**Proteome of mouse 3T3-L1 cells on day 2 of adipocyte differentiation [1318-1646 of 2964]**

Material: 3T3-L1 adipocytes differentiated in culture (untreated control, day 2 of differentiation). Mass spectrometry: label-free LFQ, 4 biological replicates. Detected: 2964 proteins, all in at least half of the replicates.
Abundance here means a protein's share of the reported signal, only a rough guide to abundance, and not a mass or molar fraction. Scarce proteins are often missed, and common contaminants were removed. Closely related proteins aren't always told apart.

rank,gene,protein_name,amount (ppm),detected_in
1318,Cnn2,Calponin-2,110,4/4
1319,Eif3h,Eukaryotic translation initiation factor 3 subunit H,110,4/4
1320,H6pd,GDH/6PGL endoplasmic bifunctional protein,110,4/4
1321,Mcm4,DNA replication licensing factor MCM4,110,4/4
1322,Zmpste24,CAAX prenyl protease 1 homolog,110,4/4
1323,Chmp5,Charged multivesicular body protein 5,110,4/4
1324,Supt16h,FACT complex subunit SPT16,110,4/4
1325,Irf2bp2,Interferon regulatory factor 2-binding protein 2,110,4/4
1326,Fmr1,Fragile X messenger ribonucleoprotein 1,110,4/4
1327,Sh3glb1,Endophilin-B1,110,4/4
1328,Pycr3,Pyrroline-5-carboxylate reductase 3,110,4/4
1329,Rad23b,UV excision repair protein RAD23 homolog B,110,4/4
1330,Erc1,ELKS/Rab6-interacting/CAST family member 1,110,4/4
1331,Stoml2,"Stomatin-like protein 2, mitochondrial",110,4/4
1332,Syap1,Synapse-associated protein 1,110,4/4
1333,Stt3a,Dolichyl-diphosphooligosaccharide--protein glycosyltransferase subunit STT3A,110,4/4
1334,Acsf2,"Medium-chain acyl-CoA ligase ACSF2, mitochondrial",110,4/4
1335,Tmlhe,"Trimethyllysine dioxygenase, mitochondrial",110,4/4
1336,Plxnb2,Plexin-B2,110,4/4
1337,RTRAF,"RNA transcription, translation and transport factor protein",110,4/4
1338,Npc1,NPC intracellular cholesterol transporter 1,110,4/4
1339,Micos13,MICOS complex subunit MIC13,110,4/4
1340,Gmppb,Mannose-1-phosphate guanylyltransferase catalytic subunit beta,110,4/4
1341,Carm1,Histone-arginine methyltransferase CARM1,110,4/4
1342,Echdc1,Ethylmalonyl-CoA decarboxylase,110,4/4
1343,Rnf13,E3 ubiquitin-protein ligase RNF13,110,4/4
1344,Ano6,Anoctamin-6,110,4/4
1345,Ctbp1,C-terminal-binding protein 1,110,4/4
1346,Tbcd,Tubulin-specific chaperone D,110,4/4
1347,Lamc1,Laminin subunit gamma-1,110,4/4
1348,Nudt21,Cleavage and polyadenylation specificity factor subunit 5,110,4/4
1349,Igf2bp1,Insulin-like growth factor 2 mRNA-binding protein 1,110,4/4
1350,Ktn1,Kinectin,110,4/4
1351,Q91V76,Ester hydrolase C11orf54 homolog,110,4/4
1352,Eci2,Enoyl-CoA delta isomerase 2,110,4/4
1353,Fbh1,F-box DNA helicase 1,110,4/4
1354,Cpq,Carboxypeptidase Q,110,4/4
1355,Stk24,Serine/threonine-protein kinase 24,110,4/4
1356,Timm44,Mitochondrial import inner membrane translocase subunit TIM44,110,4/4
1357,Sf1,Splicing factor 1,110,4/4
1358,Lsm7,U6 snRNA-associated Sm-like protein LSm7,110,4/4
1359,Golph3,Golgi phosphoprotein 3,110,4/4
1360,Crkl,Crk-like protein,110,4/4
1361,Baz1b,Tyrosine-protein kinase BAZ1B,110,4/4
1362,Bcap31,B-cell receptor-associated protein 31,110,4/4
1363,Aldh3a2,Aldehyde dehydrogenase family 3 member A2,110,4/4
1364,Arfgap1,ADP-ribosylation factor GTPase-activating protein 1,110,4/4
1365,Clic4,Chloride intracellular channel protein 4,110,4/4
1366,Ap3s1,AP-3 complex subunit sigma-1,110,4/4
1367,Gcn1,Stalled ribosome sensor GCN1,110,4/4
1368,Uba3,NEDD8-activating enzyme E1 catalytic subunit,110,4/4
1369,Thrap3,Thyroid hormone receptor-associated protein 3,110,4/4
1370,Glb1,Beta-galactosidase,110,4/4
1371,Csde1,Cold shock domain-containing protein E1,100,4/4
1372,Tsg101,Tumor susceptibility gene 101 protein,100,4/4
1373,Vps29,Vacuolar protein sorting-associated protein 29,100,4/4
1374,Tm9sf3,Transmembrane 9 superfamily member 3,100,4/4
1375,Get4,Golgi to ER traffic protein 4 homolog,100,3/4
1376,Trim25,E3 ubiquitin/ISG15 ligase TRIM25,100,4/4
1377,Rps10,Small ribosomal subunit protein eS10,100,4/4
1378,Hsd17b4,Peroxisomal multifunctional enzyme type 2,100,4/4
1379,Ppp1r12a,Protein phosphatase 1 regulatory subunit 12A,100,4/4
1380,Scamp3,Secretory carrier-associated membrane protein 3,100,4/4
1381,Srrm2,Serine/arginine repetitive matrix protein 2,100,4/4
1382,Rab8a,Ras-related protein Rab-8A,100,4/4
1383,Mvk,Mevalonate kinase,100,4/4
1384,Poglut1,Protein O-glucosyltransferase 1,100,4/4
1385,Hmox2,Heme oxygenase 2,100,4/4
1386,Samm50,Sorting and assembly machinery component 50 homolog,100,4/4
1387,Cops8,COP9 signalosome complex subunit 8,100,4/4
1388,Eea1,Early endosome antigen 1,100,4/4
1389,Ankfy1,Rabankyrin-5,100,4/4
1390,Dnajc3,DnaJ homolog subfamily C member 3,100,4/4
1391,Prkaca,cAMP-dependent protein kinase catalytic subunit alpha,100,4/4
1392,Plpbp,Pyridoxal phosphate homeostasis protein,100,4/4
1393,Dhrs1,Dehydrogenase/reductase SDR family member 1,100,4/4
1394,Pdxk,Pyridoxal kinase,100,4/4
1395,Adrm1,Proteasomal ubiquitin receptor ADRM1,100,4/4
1396,Dnajb4,DnaJ homolog subfamily B member 4,100,4/4
1397,Psmd4,26S proteasome non-ATPase regulatory subunit 4,100,4/4
1398,Arl1,ADP-ribosylation factor-like protein 1,100,4/4
1399,Hgs,Hepatocyte growth factor-regulated tyrosine kinase substrate,100,4/4
1400,Ahcyl1,S-adenosylhomocysteine hydrolase-like protein 1,100,4/4
1401,Yap1,Transcriptional coactivator YAP1,100,4/4
1402,Plcg1,"1-phosphatidylinositol 4,5-bisphosphate phosphodiesterase gamma-1",100,4/4
1403,Cbx5,Chromobox protein homolog 5,100,4/4
1404,Naga,Alpha-N-acetylgalactosaminidase,100,4/4
1405,Jpt2,Jupiter microtubule associated homolog 2,100,4/4
1406,Adk,Adenosine kinase,100,4/4
1407,Mpp1,55 kDa erythrocyte membrane protein,100,4/4
1408,Atg7,Ubiquitin-like modifier-activating enzyme ATG7,100,4/4
1409,Alcam,CD166 antigen,100,4/4
1410,Poglut3,Protein O-glucosyltransferase 3,100,4/4
1411,Ptges2,Prostaglandin E synthase 2,100,4/4
1412,Nudt5,ADP-sugar pyrophosphatase,100,4/4
1413,Srp54,Signal recognition particle subunit SRP54,100,4/4
1414,Prps1,Ribose-phosphate pyrophosphokinase 1,100,4/4
1415,Nid1,Nidogen-1,100,4/4
1416,Ptpn23,Tyrosine-protein phosphatase non-receptor type 23,100,4/4
1417,Ndufa10,"NADH dehydrogenase [ubiquinone] 1 alpha subcomplex subunit 10, mitochondrial",100,4/4
1418,Mesd,LRP chaperone MESD,100,4/4
1419,Pgrmc1,Membrane-associated progesterone receptor component 1,100,4/4
1420,Acot13,Acyl-coenzyme A thioesterase 13,100,4/4
1421,Nudc,Nuclear migration protein nudC,100,4/4
1422,Ptx3,Pentraxin-related protein PTX3,100,4/4
1423,Pgpep1,Pyroglutamyl-peptidase 1,100,4/4
1424,Sdf4,45 kDa calcium-binding protein,100,4/4
1425,Ap1g1,AP-1 complex subunit gamma-1,100,4/4
1426,U2af1,Splicing factor U2AF 35 kDa subunit,100,4/4
1427,Vcam1,Vascular cell adhesion protein 1,100,4/4
1428,Rab9a,Ras-related protein Rab-9A,100,4/4
1429,Nqo1,NAD(P)H dehydrogenase [quinone] 1,100,4/4
1430,Tspan6,Tetraspanin-6,100,4/4
1431,Rnf213,E3 ubiquitin-protein ligase RNF213,100,4/4
1432,Smc1a,Structural maintenance of chromosomes protein 1A,100,4/4
1433,Rrm1,Ribonucleoside-diphosphate reductase large subunit,99,4/4
1434,Mtdh,Protein LYRIC,99,4/4
1435,Sec23b,Protein transport protein Sec23B,99,4/4
1436,Myadm,Myeloid-associated differentiation marker,99,4/4
1437,Lrrc47,Leucine-rich repeat-containing protein 47,99,4/4
1438,Vps4b,Vacuolar protein sorting-associated protein 4B,99,4/4
1439,Fam3c,Protein FAM3C,99,4/4
1440,Ndufa6,NADH dehydrogenase [ubiquinone] 1 alpha subcomplex subunit 6,98,4/4
1441,Rps6ka3,Ribosomal protein S6 kinase alpha-3,98,4/4
1442,Naxd,ATP-dependent (S)-NAD(P)H-hydrate dehydratase,98,4/4
1443,Lyplal1,Lysophospholipase-like protein 1,98,4/4
1444,Eif4b,Eukaryotic translation initiation factor 4B,98,4/4
1445,Vbp1,Prefoldin subunit 3,98,4/4
1446,Nup93,Nuclear pore complex protein Nup93,98,4/4
1447,Nolc1,Nucleolar and coiled-body phosphoprotein 1,98,4/4
1448,Ndufb9,NADH dehydrogenase [ubiquinone] 1 beta subcomplex subunit 9,98,4/4
1449,Agk,"Acylglycerol kinase, mitochondrial",98,4/4
1450,Prpsap1,Phosphoribosyl pyrophosphate synthase-associated protein 1,97,4/4
1451,Stk3,Serine/threonine-protein kinase 3,97,4/4
1452,Mrps27,Small ribosomal subunit protein mS27,97,4/4
1453,Nsf,Vesicle-fusing ATPase,97,4/4
1454,Drg1,Developmentally-regulated GTP-binding protein 1,97,4/4
1455,Nt5dc2,5'-nucleotidase domain containing 2,97,4/4
1456,Kank2,KN motif and ankyrin repeat domain-containing protein 2,97,4/4
1457,Stxbp1,Syntaxin-binding protein 1,97,4/4
1458,Tra2a,Transformer-2 protein homolog alpha,97,4/4
1459,Arl2,ADP-ribosylation factor-like protein 2,97,4/4
1460,Tomm34,Mitochondrial import receptor subunit TOM34,97,4/4
1461,Acot1,Acyl-coenzyme A thioesterase 1,96,4/4
1462,Nptn,Neuroplastin,96,4/4
1463,Coa3,"Cytochrome c oxidase assembly factor 3 homolog, mitochondrial",96,4/4
1464,Uba5,Ubiquitin-like modifier-activating enzyme 5,96,4/4
1465,Xrn2,5'-3' exoribonuclease 2,96,4/4
1466,Ap3m1,AP-3 complex subunit mu-1,96,4/4
1467,Gatd3,"Glutamine amidotransferase-like class 1 domain-containing protein 3, mitochondrial",96,4/4
1468,Prpf8,Pre-mRNA-processing-splicing factor 8,96,4/4
1469,Stambp,STAM-binding protein,96,4/4
1470,Ddx23,Probable ATP-dependent RNA helicase DDX23,96,4/4
1471,Atp5pb,"ATP synthase peripheral stalk subunit b, mitochondrial",96,4/4
1472,Tmx1,Thioredoxin-related transmembrane protein 1,96,4/4
1473,Fxr1,RNA-binding protein FXR1,95,4/4
1474,Thop1,Thimet oligopeptidase,95,4/4
1475,Smad2,Mothers against decapentaplegic homolog 2,95,4/4
1476,Epb41l2,Band 4.1-like protein 2,95,4/4
1477,Cotl1,Coactosin-like protein,95,4/4
1478,Gys1,"Glycogen [starch] synthase, muscle",95,4/4
1479,Ociad1,OCIA domain-containing protein 1,95,4/4
1480,Rpia,Ribose-5-phosphate isomerase,94,4/4
1481,Bzw2,eIF5-mimic protein 1,94,4/4
1482,FAM120A,Constitutive coactivator of PPAR-gamma-like protein 1,94,4/4
1483,Slc2a1,"Solute carrier family 2, facilitated glucose transporter member 1",94,4/4
1484,Cul1,Cullin-1,94,4/4
1485,Gpx1,Glutathione peroxidase 1,94,4/4
1486,Bcl2l13,Bcl-2-like protein 13,94,4/4
1487,Cops5,COP9 signalosome complex subunit 5,94,4/4
1488,Mcm6,DNA replication licensing factor MCM6,94,4/4
1489,Ppfibp1,Liprin-beta-1,93,4/4
1490,Stx12,Syntaxin-12,93,4/4
1491,Eif4g2,Eukaryotic translation initiation factor 4 gamma 2,93,4/4
1492,Mtrr,Methionine synthase reductase,93,4/4
1493,Nufip2,FMR1-interacting protein NUFIP2,93,4/4
1494,Eef1e1,Eukaryotic translation elongation factor 1 epsilon-1,93,4/4
1495,Plaa,Phospholipase A-2-activating protein,93,4/4
1496,Ube2h,Ubiquitin-conjugating enzyme E2 H,93,4/4
1497,Itgav,Integrin alpha-V,92,4/4
1498,Idi1,Isopentenyl-diphosphate Delta-isomerase 1,92,4/4
1499,Oxsr1,Serine/threonine-protein kinase OSR1,92,4/4
1500,Ranbp3,Ran-binding protein 3,92,4/4
1501,Sdf2,Stromal cell-derived factor 2,92,4/4
1502,Mtx2,Metaxin-2,92,4/4
1503,Ndufs4,"NADH dehydrogenase [ubiquinone] iron-sulfur protein 4, mitochondrial",92,4/4
1504,Pbdc1,Protein PBDC1,92,4/4
1505,Dazap1,DAZ-associated protein 1,92,4/4
1506,Pef1,Peflin,92,4/4
1507,Fam114a2,Protein FAM114A2,92,4/4
1508,Dnajc13,DnaJ heat shock protein family (Hsp40) member C13,92,4/4
1509,Amdhd2,N-acetylglucosamine-6-phosphate deacetylase,92,4/4
1510,Ipo4,Importin-4,92,4/4
1511,Tns3,Tensin-3,91,4/4
1512,Pkn1,Serine/threonine-protein kinase N1,91,4/4
1513,Pacsin2,Protein kinase C and casein kinase substrate in neurons protein 2,91,4/4
1514,Czib,CXXC motif containing zinc binding protein,91,4/4
1515,Mpc2,Mitochondrial pyruvate carrier 2,91,4/4
1516,Gsta4,Glutathione S-transferase A4,91,4/4
1517,Map1a,Microtubule-associated protein 1A,91,4/4
1518,Ttyh3,Protein tweety homolog 3,91,4/4
1519,Washc2,WASH complex subunit 2,91,4/4
1520,Abcd3,ATP-binding cassette sub-family D member 3,91,4/4
1521,Pfdn5,Prefoldin subunit 5,91,4/4
1522,Hk2,Hexokinase-2,90,4/4
1523,Ddx46,Probable ATP-dependent RNA helicase DDX46,90,4/4
1524,Trnt1,"CCA tRNA nucleotidyltransferase 1, mitochondrial",90,4/4
1525,Gpd1l,Glycerol-3-phosphate dehydrogenase 1-like protein,90,4/4
1526,Abcf1,ATP-binding cassette sub-family F member 1,90,4/4
1527,Tpm3,Tropomyosin alpha-3 chain,90,4/4
1528,Samhd1,Deoxynucleoside triphosphate triphosphohydrolase SAMHD1,90,4/4
1529,Aplp2,Amyloid beta precursor like protein 2,90,4/4
1530,H2-K1,"H-2 class I histocompatibility antigen, K-B alpha chain",89,4/4
1531,Ssrp1,FACT complex subunit SSRP1,89,4/4
1532,Zc3h15,Zinc finger CCCH domain-containing protein 15,89,4/4
1533,Ccdc22,Coiled-coil domain-containing protein 22,89,4/4
1534,Akap12,A-kinase anchor protein 12,89,4/4
1535,Pitpnb,Phosphatidylinositol transfer protein beta isoform,89,4/4
1536,Ppp2r5d,Serine/threonine-protein phosphatase 2A 56 kDa regulatory subunit,89,4/4
1537,Pdgfra,Platelet-derived growth factor receptor alpha,89,4/4
1538,Copz2,Coatomer subunit zeta-2,89,4/4
1539,Ifi202,Interferon-activable protein 202,89,4/4
1540,Psmd8,26S proteasome non-ATPase regulatory subunit 8,89,4/4
1541,Dhrs7,Dehydrogenase/reductase SDR family member 7,89,4/4
1542,Csnk2a2,Casein kinase II subunit alpha',88,4/4
1543,Cdh11,Cadherin-11,88,4/4
1544,Srsf11,Serine and arginine-rich splicing factor 11,88,4/4
1545,Mix23,Protein MIX23,88,4/4
1546,Thada,tRNA (32-2'-O)-methyltransferase regulator THADA,88,4/4
1547,Tpr,Nucleoprotein TPR,88,4/4
1548,Ogdhl,"2-oxoglutarate dehydrogenase-like, mitochondrial",88,4/4
1549,Nsun2,RNA cytosine C(5)-methyltransferase NSUN2,88,4/4
1550,Eif2b3,Translation initiation factor eIF2B subunit gamma,88,4/4
1551,Tmem263,Transmembrane protein 263,88,4/4
1552,Pgm2,Phosphopentomutase,88,4/4
1553,Rae1,mRNA export factor,88,4/4
1554,Gfus,GDP-L-fucose synthase,88,4/4
1555,Ap2s1,AP-2 complex subunit sigma,88,4/4
1556,Hint2,Adenosine 5'-monophosphoramidase HINT2,87,4/4
1557,Pten,"Phosphatidylinositol 3,4,5-trisphosphate 3-phosphatase and dual-specificity protein phosphatase PTEN",87,4/4
1558,Ctps2,CTP synthase 2,87,4/4
1559,Ubfd1,Ubiquitin domain-containing protein UBFD1,87,4/4
1560,Adprh,ADP-ribosylhydrolase ARH1,87,4/4
1561,Gapvd1,GTPase-activating protein and VPS9 domain-containing protein 1,87,4/4
1562,Gtf2i,General transcription factor II-I,87,4/4
1563,Rab5b,Ras-related protein Rab-5B,87,4/4
1564,Dlg1,Disks large homolog 1,86,4/4
1565,Cyb5r1,NADH-cytochrome b5 reductase 1,86,4/4
1566,Gipc1,PDZ domain-containing protein GIPC1,86,4/4
1567,Thbd,Thrombomodulin,86,4/4
1568,Casp3,Caspase-3,86,4/4
1569,Cdk5,Cyclin-dependent kinase 5,86,4/4
1570,Emb,Embigin,86,4/4
1571,Ndrg3,Protein NDRG3,86,4/4
1572,Ifih1,Interferon-induced helicase C domain-containing protein 1,86,4/4
1573,Pgp,Glycerol-3-phosphate phosphatase,86,4/4
1574,Arl6ip5,PRA1 family protein 3,86,4/4
1575,Lims1,LIM and senescent cell antigen-like-containing domain protein 1,86,4/4
1576,Adpgk,ADP-dependent glucokinase,86,4/4
1577,Ap2m1,AP-2 complex subunit mu,85,4/4
1578,Slc25a1,"Tricarboxylate transport protein, mitochondrial",85,4/4
1579,Rap1a,Ras-related protein Rap-1A,85,4/4
1580,Mov10,Putative helicase MOV-10,85,4/4
1581,Rida,2-iminobutanoate/2-iminopropanoate deaminase,85,4/4
1582,Prkaa1,5'-AMP-activated protein kinase catalytic subunit alpha-1,85,4/4
1583,Parp3,Protein mono-ADP-ribosyltransferase PARP3,85,4/4
1584,Rps29,Small ribosomal subunit protein uS14,85,4/4
1585,Pabpn1,Polyadenylate-binding protein 2,85,4/4
1586,Snrpg,Small nuclear ribonucleoprotein G,85,4/4
1587,Maged2,Melanoma-associated antigen D1,85,4/4
1588,Gcsh,"Glycine cleavage system H protein, mitochondrial",85,4/4
1589,Umps,Uridine 5'-monophosphate synthase,85,4/4
1590,Ufc1,Ubiquitin-fold modifier-conjugating enzyme 1,85,4/4
1591,Fis1,Mitochondrial fission 1 protein,85,4/4
1592,Q6PIU9,Uncharacterized protein FLJ45252 homolog,85,4/4
1593,Psmb7,Proteasome subunit beta type-7,84,4/4
1594,Kpna6,Importin subunit alpha-7,84,4/4
1595,Acox1,Peroxisomal acyl-coenzyme A oxidase 1,84,4/4
1596,Hmgcl,"Hydroxymethylglutaryl-CoA lyase, mitochondrial",84,4/4
1597,Apool,MICOS complex subunit Mic27,84,4/4
1598,Eps15,Epidermal growth factor receptor substrate 15,84,4/4
1599,Tspan9,Tetraspanin-9,84,4/4
1600,Cdh2,Cadherin-2,84,4/4
1601,Vasn,Vasorin,84,4/4
1602,Cars1,"Cysteine--tRNA ligase, cytoplasmic",83,4/4
1603,Hook3,Protein Hook homolog 3,83,4/4
1604,Nqo2,Ribosyldihydronicotinamide dehydrogenase [quinone],83,4/4
1605,Znf326,DBIRD complex subunit ZNF326,83,4/4
1606,Utp3,Something about silencing protein 10,83,4/4
1607,Rnpep,Aminopeptidase B,83,4/4
1608,Acy1,Aminoacylase-1,83,4/4
1609,F3,Tissue factor,83,4/4
1610,Ppat,Amidophosphoribosyltransferase,83,4/4
1611,Hmgb2,High mobility group protein B2,82,4/4
1612,Sntb2,Beta-2-syntrophin,82,4/4
1613,Cpped1,Serine/threonine-protein phosphatase CPPED1,82,4/4
1614,Acap2,"Arf-GAP with coiled-coil, ANK repeat and PH domain-containing protein 2",82,4/4
1615,Mavs,Mitochondrial antiviral-signaling protein,82,4/4
1616,Ubap2,Ubiquitin-associated protein 2,82,4/4
1617,Apeh,Acylamino-acid-releasing enzyme,82,4/4
1618,Bola1,BolA-like protein 1,82,4/4
1619,Gps1,COP9 signalosome complex subunit 1,82,4/4
1620,Bcat1,"Branched-chain-amino-acid aminotransferase, cytosolic",82,4/4
1621,Nfu1,"NFU1 iron-sulfur cluster scaffold homolog, mitochondrial",82,4/4
1622,Emc1,ER membrane protein complex subunit 1,82,4/4
1623,Ndufs6,"NADH dehydrogenase [ubiquinone] iron-sulfur protein 6, mitochondrial",82,4/4
1624,Srp14,Signal recognition particle 14 kDa protein,82,4/4
1625,Myo5a,Unconventional myosin-Va,82,4/4
1626,Tkfc,Triokinase/FMN cyclase,82,4/4
1627,Atp7a,Copper-transporting ATPase 1,82,4/4
1628,Rhog,Rho-related GTP-binding protein RhoG,82,4/4
1629,Srrt,Serrate RNA effector molecule homolog,81,4/4
1630,Nup155,Nuclear pore complex protein Nup155,81,4/4
1631,P2rx4,P2X purinoceptor 4,81,4/4
1632,Larp1,La-related protein 1,81,4/4
1633,Mia3,Transport and Golgi organization protein 1 homolog,81,4/4
1634,Glipr2,Golgi-associated plant pathogenesis-related protein 1,81,4/4
1635,Cyp1b1,Cytochrome P450 1B1,81,4/4
1636,Uqcrq,Cytochrome b-c1 complex subunit 8,81,4/4
1637,Rnps1,RNA-binding protein with serine-rich domain 1,81,4/4
1638,Itm2c,Integral membrane protein 2C,81,4/4
1639,Vta1,Vacuolar protein sorting-associated protein VTA1 homolog,81,4/4
1640,Acyp1,Acylphosphatase-1,81,4/4
1641,Cdc5l,Cell division cycle 5-like protein,81,4/4
1642,Eva1b,Protein eva-1 homolog B,81,4/4
1643,Colec12,Collectin-12,81,4/4
1644,Vac14,Protein VAC14 homolog,81,4/4
1645,Ogfr,Opioid growth factor receptor,80,4/4
1646,Mtx1,Metaxin-1,80,3/4